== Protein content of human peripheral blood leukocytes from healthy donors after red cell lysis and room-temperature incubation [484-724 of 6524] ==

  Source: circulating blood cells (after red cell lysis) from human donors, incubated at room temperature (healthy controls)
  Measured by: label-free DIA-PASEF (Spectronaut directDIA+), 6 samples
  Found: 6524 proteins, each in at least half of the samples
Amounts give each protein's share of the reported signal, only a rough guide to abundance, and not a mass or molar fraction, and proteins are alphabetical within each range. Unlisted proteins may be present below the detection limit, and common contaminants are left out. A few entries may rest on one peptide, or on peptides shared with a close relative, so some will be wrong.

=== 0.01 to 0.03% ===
  ACADM – Medium-chain specific acyl-CoA dehydrogenase, mitochondrial
  ACADVL – Very long-chain specific acyl-CoA dehydrogenase, mitochondrial
  ACAT1 – Acetyl-CoA acetyltransferase, mitochondrial
  ACIN1 – Apoptotic chromatin condensation inducer 1
  ACTR1A – Alpha-centractin
  ADH5 – Alcohol dehydrogenase class-3
  AKR7A2 – Aflatoxin B1 aldehyde reductase member 2
  ALDH2 – Aldehyde dehydrogenase, mitochondrial
  ALDH3B1 – Aldehyde dehydrogenase family 3 member B1
  ALDH9A1 – 4-trimethylaminobutyraldehyde dehydrogenase
  ALOX15 – Polyunsaturated fatty acid lipoxygenase ALOX15
  ALYREF – THO complex subunit 4
  AP1B1 – AP-1 complex subunit beta-1
  AP2A1 – AP-2 complex subunit alpha-1
  AP2B1 – AP-2 complex subunit beta
  ARAP1 – Arf-GAP with Rho-GAP domain, ANK repeat and PH domain-containing protein 1
  ARCN1 – Coatomer subunit delta
  ARHGAP25 – Rho GTPase-activating protein 25
  ARHGAP4 – Rho GTPase-activating protein 4
  ARHGAP9 – Rho GTPase-activating protein 9
  ARHGEF1 – Rho guanine nucleotide exchange factor 1
  ARHGEF2 – Rho guanine nucleotide exchange factor 2
  ARL6IP5 – PRA1 family protein 3
  ARRB2 – Beta-arrestin-2
  ATP1A1 – Sodium/potassium-transporting ATPase subunit alpha-1
  ATP5F1D – ATP synthase F(1) complex subunit delta, mitochondrial
  ATP5MG – ATP synthase F(0) complex subunit g, mitochondrial
  ATP5PD – ATP synthase peripheral stalk subunit d, mitochondrial
  BANF1 – Barrier-to-autointegration factor
  BCAP31 – B-cell receptor-associated protein 31
  BORCS5 – BLOC-1-related complex subunit 5
  BPGM – Bisphosphoglycerate mutase
  CA4 – Carbonic anhydrase 4
  CAB39 – Calcium-binding protein 39
  CACYBP – Calcyclin-binding protein
  CAND1 – Cullin-associated NEDD8-dissociated protein 1
  CASP3 – Caspase-3
  CAST – Calpastatin
  CAVIN2 – Caveolae-associated protein 2
  CCT4 – T-complex protein 1 subunit delta
  CCT5 – T-complex protein 1 subunit epsilon
  CDC37 – Hsp90 co-chaperone Cdc37
  CHMP4B – Charged multivesicular body protein 4b
  CLTA – Clathrin light chain A
  CNOT3 – CCR4-NOT transcription complex subunit 3
  CORO1C – Coronin-1C
  CPNE1 – Copine-1
  CSK – Tyrosine-protein kinase CSK
  CSRP1 – Cysteine and glycine-rich protein 1
  CUTA – Protein CutA
  CYCS – Cytochrome c
  DAD1 – Dolichyl-diphosphooligosaccharide--protein glycosyltransferase subunit DAD1
  DAPK2 – Death-associated protein kinase 2
  DBNL – Drebrin-like protein
  DCTN2 – Dynactin subunit 2
  DDOST – Dolichyl-diphosphooligosaccharide--protein glycosyltransferase 48 kDa subunit
  DEF6 – Differentially expressed in FDCP 6 homolog
  DEK – Protein DEK
  DHX9 – ATP-dependent RNA helicase A
  DIAPH1 – Protein diaphanous homolog 1
  DNM1 – Dynamin-1
  DNM2 – Dynamin-2
  DOCK2 – Dedicator of cytokinesis protein 2
  DOCK8 – Dedicator of cytokinesis protein 8
  DPP7 – Dipeptidyl peptidase 2
  DPP9 – Dipeptidyl peptidase 9
  DPYSL2 – Dihydropyrimidinase-related protein 2
  DYSF – Dysferlin
  EHD2 – EH domain-containing protein 2
  ELMO1 – Engulfment and cell motility protein 1
  ELOC – Elongin-C
  EPB41 – Protein 4.1
  ERO1A – ERO1-like protein alpha
  ETFB – Electron transfer flavoprotein subunit beta
  ETFDH – Electron transfer flavoprotein-ubiquinone oxidoreductase, mitochondrial
  FBP2 – Fructose-1,6-bisphosphatase isozyme 2
  FCAR – Immunoglobulin alpha Fc receptor
  FCN1 – Ficolin-1
  FDPS – Farnesyl pyrophosphate synthase
  FGR – Tyrosine-protein kinase Fgr
  FKBP2 – Peptidyl-prolyl cis-trans isomerase FKBP2
  FLII – Protein flightless-1 homolog
  FLOT1 – Flotillin-1
  FLOT2 – Flotillin-2
  FNBP1 – Formin binding protein 1
  FUBP1 – Far upstream element-binding protein 1
  GBE1 – 1,4-alpha-glucan-branching enzyme
  GET3 – ATPase GET3
  GGH – Gamma-glutamyl hydrolase
  GLO1 – Lactoylglutathione lyase
  GLUD1 – Glutamate dehydrogenase 1, mitochondrial
  GNA11 – Guanine nucleotide-binding protein subunit alpha-11
  GNAI3 – Guanine nucleotide-binding protein G(i) subunit alpha-3
  GNB2 – G protein subunit beta 2
  GNS – N-acetylglucosamine-6-sulfatase
  GOT2 – Aspartate aminotransferase, mitochondrial
  GRK2 – Beta-adrenergic receptor kinase 1
  GRN – Progranulin
  GYS1 – Glycogen [starch] synthase, muscle
  H1-0 – Histone H1.0
  H2AZ1/H2AZ2 – Histone H2A.Z
  HADHB – Trifunctional enzyme subunit beta, mitochondrial
  HBG2 – Hemoglobin subunit gamma-2
  HCK – Tyrosine-protein kinase HCK
  HEXB – Beta-hexosaminidase subunit beta
  HGS – Hepatocyte growth factor-regulated tyrosine kinase substrate
  HK1 – Hexokinase-1
  HM13 – Signal peptide peptidase
  HNRNPA3 – Heterogeneous nuclear ribonucleoprotein A3
  HPRT1 – Hypoxanthine-guanine phosphoribosyltransferase
  IFI35 – Interferon-induced 35 kDa protein
  IFITM3 – Interferon-induced transmembrane protein 3
  IMPA1 – Inositol monophosphatase 1
  IMPDH – Inosine-5'-monophosphate dehydrogenase
  IMPDH1 – Inosine-5'-monophosphate dehydrogenase 1
  KCTD12 – BTB/POZ domain-containing protein KCTD12
  KHSRP – Far upstream element-binding protein 2
  KTN1 – Kinectin
  LPCAT2 – Lysophosphatidylcholine acyltransferase 2
  LRRFIP1 – Leucine-rich repeat flightless-interacting protein 1
  LSM3 – U6 snRNA-associated Sm-like protein LSm3
  LTBP1 – Latent-transforming growth factor beta-binding protein 1
  LYN – Tyrosine-protein kinase Lyn
  MACF1 – Microtubule actin crosslinking factor 1
  MAPK14 – Mitogen-activated protein kinase 14
  MAPK3 – Mitogen-activated protein kinase 3
  ME2 – NAD-dependent malic enzyme, mitochondrial
  MECP2 – Methyl-CpG-binding protein 2
  MGST2 – Microsomal glutathione S-transferase 2
  MMRN1 – Multimerin-1
  MTHFD1 – C-1-tetrahydrofolate synthase, cytoplasmic
  MYADM – Myeloid-associated differentiation marker
  MYO1G – Unconventional myosin-Ig
  NCKAP1L – Nck-associated protein 1-like
  NDUFA2 – NADH dehydrogenase [ubiquinone] 1 alpha subcomplex subunit 2
  NGRN – Neugrin
  NIT2 – Omega-amidase NIT2
  NNT – NAD(P) transhydrogenase, mitochondrial
  NPEPPS – Puromycin-sensitive aminopeptidase
  NSF – Vesicle-fusing ATPase
  OLA1 – Obg-like ATPase 1
  ORC4 – Origin recognition complex subunit 4
  ORM2 – Alpha-1-acid glycoprotein 2
  OTUB1 – Ubiquitin thioesterase OTUB1
  PABPC1 – Polyadenylate-binding protein 1
  PAK1 – Serine/threonine-protein kinase PAK 1
  PAM16 – Coronin
  PARVG – Gamma-parvin
  PDIA4 – Protein disulfide-isomerase A4
  PDLIM7 – PDZ and LIM domain protein 7
  PDXK – Pyridoxal kinase
  PGLYRP1 – Peptidoglycan recognition protein 1
  PHB1 – Prohibitin 1
  PHB2 – Prohibitin-2
  PIP4K2A – Phosphatidylinositol 5-phosphate 4-kinase type-2 alpha
  PKLR – Pyruvate kinase PKLR
  PLIN3 – Perilipin-3
  PPP1CA – Serine/threonine-protein phosphatase PP1-alpha catalytic subunit
  PPP1R12A – Protein phosphatase 1 regulatory subunit 12A
  PPP2R1A – Serine/threonine-protein phosphatase 2A 65 kDa regulatory subunit A alpha isoform
  PPP3CA – Protein phosphatase 3 catalytic subunit alpha
  PRAM1 – PML-RARA-regulated adapter molecule 1
  PRKAR1A – cAMP-dependent protein kinase type I-alpha regulatory subunit
  PRKCD – Protein kinase C delta type
  PSMA2 – Proteasome subunit alpha type-2
  PSMA3 – Proteasome subunit alpha type-3
  PSMB2 – Proteasome subunit beta type-2
  PSMC3 – 26S proteasome regulatory subunit 6A
  PTGES3 – Prostaglandin E synthase 3
  PTMA – Prothymosin alpha
  PTPRJ – Receptor-type tyrosine-protein phosphatase eta
  PTX3 – Pentraxin-related protein PTX3
  QPCT – Glutaminyl-peptide cyclotransferase
  QSOX1 – Sulfhydryl oxidase 1
  RAB18 – Ras-related protein Rab-18
  RAB21 – Ras-related protein Rab-21
  RAB27B – Ras-related protein Rab-27B
  RAB2A – Ras-related protein Rab-2A
  RAB32 – Ras-related protein Rab-32
  RAB6A – Ras-related protein Rab-6A
  RAC3 – Ras-related C3 botulinum toxin substrate 3
  RAD23B – UV excision repair protein RAD23 homolog B
  RANBP1 – Ran-specific GTPase-activating protein
  RBM8A – RNA-binding protein 8A
  RCC2 – Protein RCC2
  RHAG – Ammonium transporter Rh type A
  RPL10A – Large ribosomal subunit protein uL1
  RPL18 – Large ribosomal subunit protein eL18
  RPL22 – Large ribosomal subunit protein eL22
  RPL27A – Large ribosomal subunit protein uL15
  RPL7A – Large ribosomal subunit protein eL8
  RPN1 – Dolichyl-diphosphooligosaccharide--protein glycosyltransferase subunit 1
  RPN2 – Dolichyl-diphosphooligosaccharide--protein glycosyltransferase subunit 2
  RPS16 – Small ribosomal subunit protein uS9
  RPS2 – Small ribosomal subunit protein uS5
  RPS6 – Small ribosomal subunit protein eS6
  RPS9 – Small ribosomal subunit protein uS4
  RTN3 – Reticulon-3
  RUVBL1 – RuvB-like 1
  SARS1 – Serine--tRNA ligase, cytoplasmic
  SEPTIN11 – Septin-11
  SEPTIN6 – Septin-6
  SERPINA1 – Serpin family A member 1
  SFPQ – Splicing factor, proline- and glutamine-rich
  SH3KBP1 – SH3 domain-containing kinase-binding protein 1
  SKAP2 – Src kinase-associated phosphoprotein 2
  SLC2A1 – Solute carrier family 2, facilitated glucose transporter member 1
  SLC44A2 – Choline transporter-like protein 2
  SND1 – Staphylococcal nuclease domain-containing protein 1
  SNRNP70 – U1 small nuclear ribonucleoprotein 70 kDa
  SNRPA1 – U2 small nuclear ribonucleoprotein A'
  SNRPGP15/SNRPG – Putative small nuclear ribonucleoprotein G-like protein 15
  SPCS3 – Signal peptidase complex subunit 3
  SSB – Lupus La protein
  STAT5B – Signal transducer and activator of transcription 5B
  STK4 – Serine/threonine-protein kinase 4
  STXBP2 – Syntaxin-binding protein 2
  SUN2 – SUN domain-containing protein 2
  SYK – Tyrosine-protein kinase SYK
  TAF1L – Transcription initiation factor TFIID subunit 1-like
  TCP1 – T-complex protein 1 subunit alpha
  TLE3 – Transducin-like enhancer protein 3
  TMOD3 – Tropomodulin-3
  TOR1AIP1 – Torsin-1A-interacting protein 1
  TPM1 – Tropomyosin 1
  TPP2 – Tripeptidyl-peptidase 2
  TUBB – Tubulin beta chain
  TUFM – Elongation factor Tu, mitochondrial
  TWF2 – Twinfilin-2
  TXNDC17 – Thioredoxin domain-containing protein 17
  U2AF2 – Splicing factor U2AF 65 kDa subunit
  UBE2M – NEDD8-conjugating enzyme Ubc12
  UBE2V1 – Ubiquitin-conjugating enzyme E2 variant 1
  UBE2V2 – Ubiquitin-conjugating enzyme E2 variant 2
  USP14 – Ubiquitin carboxyl-terminal hydrolase 14
  VAMP8 – Vesicle-associated membrane protein 8
  VDAC1 – Non-selective voltage-gated ion channel VDAC1
  VPS4A – Vacuolar protein sorting-associated protein 4A
  VRK1 – Serine/threonine-protein kinase VRK1
  WARS1 – Tryptophan--tRNA ligase, cytoplasmic
  WBP2 – WW domain-binding protein 2